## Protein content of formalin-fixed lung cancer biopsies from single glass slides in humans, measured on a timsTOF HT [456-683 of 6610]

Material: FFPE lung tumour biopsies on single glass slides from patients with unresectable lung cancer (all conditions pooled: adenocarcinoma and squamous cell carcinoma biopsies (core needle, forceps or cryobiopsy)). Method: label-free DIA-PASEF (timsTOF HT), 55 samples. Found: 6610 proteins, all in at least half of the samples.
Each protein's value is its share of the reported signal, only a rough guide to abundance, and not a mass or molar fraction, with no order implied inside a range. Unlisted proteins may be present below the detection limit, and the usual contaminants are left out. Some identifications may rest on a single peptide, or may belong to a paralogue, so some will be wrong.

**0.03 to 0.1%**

| symbol | accession |
| --- | --- |
| ACADVL | P49748 |
| ACTBL2 | Q562R1 |
| ADH5 | P11766 |
| AIFM1 | O95831 |
| AK2 | P54819 |
| AKR1A1 | P14550 |
| ALDH3A1 | P30838 |
| ALDH9A1 | P49189 |
| ALYREF | Q86V81 |
| ANXA13 | P27216 |
| APOE | P02649 |
| ASPH | Q12797 |
| ATIC | P31939 |
| BLVRA | P53004 |
| C9 | P02748 |
| CA2 | P00918 |
| CAPZA2 | P47755 |
| CAST | P20810 |
| CCT5 | P48643 |
| CIRBP | Q14011 |
| COX5A | P20674 |
| COX7A2 | P14406 |
| CPNE3 | O75131 |
| DCN | P07585 |
| EHD4 | Q9H223 |
| EIF3G | O75821 |
| EIF4G1 | Q04637 |
| ELAVL1 | Q15717 |
| EPHX1 | P07099 |
| ERO1A | Q96HE7 |
| ERP29 | P30040 |
| ETHE1 | O95571 |
| EZR | P15311 |
| F2 | P00734 |
| FAU | P62861 |
| FH | P07954 |
| FKBP11 | Q9NYL4 |
| GNAS | GNAS |
| GNB2 | P62879 |
| GOT2 | P00505 |
| GPI | P06744 |
| HK1 | P19367 |
| HMGB3 | O15347 |
| IARS1 | P41252 |
| IDH1 | O75874 |
| IDH3A | P50213 |
| IGHG4 | P01861 |
| KHDRBS1 | Q07666 |
| LAMTOR3 | Q9UHA4 |
| LGALS3BP | Q08380 |
| LRPPRC | P42704 |
| LRRC47 | Q8N1G4 |
| LTA4H | P09960 |
| MARCKS | P29966 |
| MCM3 | P25205 |
| MOGS | Q13724 |
| MTDH | Q86UE4 |
| NHERF1 | O14745 |
| NIBAN2 | Q96TA1 |
| NPM1 | P06748 |
| PARP1 | P09874 |
| PDCD6IP | Q8WUM4 |
| PGRMC2 | O15173 |
| PSMA4 | P25789 |
| PSMC1 | P62191 |
| PTMA | P06454 |
| PYCARD | Q9ULZ3 |
| PYGB | P11216 |
| RAB10 | P61026 |
| RAB2A | P61019 |
| RBBP4 | Q09028 |
| RPL28 | P46779 |
| RPL30 | P62888 |
| RPL36 | Q9Y3U8 |
| RPN2 | P04844 |
| RPS15A | P62244 |
| SAMHD1 | Q9Y3Z3 |
| SARS1 | P49591 |
| SCARB2 | Q14108 |
| SDC1 | P18827 |
| SF3B3 | Q15393 |
| SLC25A24 | Q6NUK1 |
| SLC2A1 | P11166 |
| SNRPD1 | P62314 |
| SRSF9 | Q13242 |
| SSR3 | Q9UNL2 |
| STMN1 | P16949 |
| STX7 | O15400 |
| TPD52L2 | O43399 |
| TUBB6 | Q9BUF5 |
| UQCRB | P14927 |
| UQCRC2 | P22695 |
| UQCRFS1 | P47985 |
| VAPA | Q9P0L0 |
| VASP | P50552 |

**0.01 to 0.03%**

| symbol | accession |
| --- | --- |
| ACADM | P11310 |
| ADAR | P55265 |
| AKR1B1 | P15121 |
| ANK1 | P16157 |
| ANP32A | P39687 |
| AP1B1 | Q10567 |
| ARCN1 | P48444 |
| ARPC3 | O15145 |
| ATP2A3 | Q93084 |
| ATP5PD | O75947 |
| ATP5PO | P48047 |
| BUB3 | O43684 |
| CCT4 | P50991 |
| CD44 | P16070 |
| CDC37 | Q16543 |
| CEACAM6 | P40199 |
| CENPT | Q96BT3 |
| CKB | P12277 |
| CLIC4 | Q9Y696 |
| COL14A1 | Q05707 |
| COPE | O14579 |
| COPG1 | Q9Y678 |
| COX5B | P10606 |
| CTNNA1 | P35221 |
| CTNND1 | O60716 |
| DBNL | Q9UJU6 |
| DCTN2 | Q13561 |
| DDX6 | P26196 |
| DECR1 | Q16698 |
| EEF1B2 | P24534 |
| EEF1E1 | O43324 |
| EHD1 | Q9H4M9 |
| EIF2S1 | P05198 |
| EIF3B | P55884 |
| EIF3D | O15371 |
| EIF5 | P55010 |
| ELN | P15502 |
| ERP44 | Q9BS26 |
| ESD | P10768 |
| ETFA | P13804 |
| EWSR1 | Q01844 |
| FARSA | Q9Y285 |
| FBLN5 | Q9UBX5 |
| FERMT3 | Q86UX7 |
| FKBP1A | P62942 |
| FKBP3 | Q00688 |
| FSCN1 | Q16658 |
| FUCA1 | P04066 |
| GDI1 | P31150 |
| GLRX | P35754 |
| GLRX3 | O76003 |
| GNA13 | Q14344 |
| GNB1 | P62873 |
| GPX1 | P07203 |
| GSTK1 | Q9Y2Q3 |
| H1-0 | P07305 |
| HADHA | P40939 |
| HCLS1 | P14317 |
| HNRNPH3 | P31942 |
| HSD17B4 | P51659 |
| HSPA4 | P34932 |
| IGHV3-72 | A0A0B4J1Y9 |
| ITIH1 | P19827 |
| KPNB1 | Q14974 |
| LMAN1 | P49257 |
| LMAN2 | Q12907 |
| LPP | Q93052 |
| LSM2 | Q9Y333 |
| LTBP1 | Q14766 |
| MANF | P55145 |
| MATR3 | P43243 |
| MLEC | Q14165 |
| MTHFD1 | P11586 |
| MYOF | Q9NZM1 |
| NAGK | Q9UJ70 |
| NAP1L1 | P55209 |
| NDUFA13 | Q9P0J0 |
| NDUFB4 | O95168 |
| NDUFS1 | P28331 |
| NDUFV2 | P19404 |
| NID2 | Q14112 |
| NOP58 | Q9Y2X3 |
| NPEPPS | P55786 |
| NUCB1 | Q02818 |
| NUDT21 | O43809 |
| OGN | P20774 |
| PALLD | Q8WX93 |
| PFKP | Q01813 |
| PIAS3 | Q9Y6X2 |
| PLD3 | Q8IV08 |
| PLIN3 | O60664 |
| PML | P29590 |
| PPP1CA | P62136 |
| PSMA5 | P28066 |
| PSMB1 | P20618 |
| PSMD5 | Q16401 |
| RALA | P11233 |
| RPL10 | P27635 |
| RPL21 | P46778 |
| RPL35 | P42766 |
| RPL5 | P46777 |
| RPS20 | P60866 |
| RPS24 | P62847 |
| RPS27L | Q71UM5 |
| RSU1 | Q15404 |
| RUVBL1 | Q9Y265 |
| SAR1A | Q9NR31 |
| SEC22B | O75396 |
| SEC31A | O94979 |
| SERPINB5 | P36952 |
| SF3A3 | Q12874 |
| SF3B1 | O75533 |
| SLC3A2 | P08195 |
| SNRNP200 | O75643 |
| SNRNP70 | P08621 |
| SPCS2 | Q15005 |
| SRI | P30626 |
| SRSF1 | Q07955 |
| STOML2 | Q9UJZ1 |
| SUCLG2 | Q96I99 |
| TFRC | P02786 |
| TMED9 | Q9BVK6 |
| TMX1 | Q9H3N1 |
| TXNDC5 | Q8NBS9 |
| UBE2N | P61088 |
| UGDH | O60701 |
| UGGT1 | Q9NYU2 |
| VCAN | P13611 |
| VDAC1 | P21796 |
| VPS26A | O75436 |
| VPS35 | Q96QK1 |
| WDR1 | O75083 |
| YWHAH | Q04917 |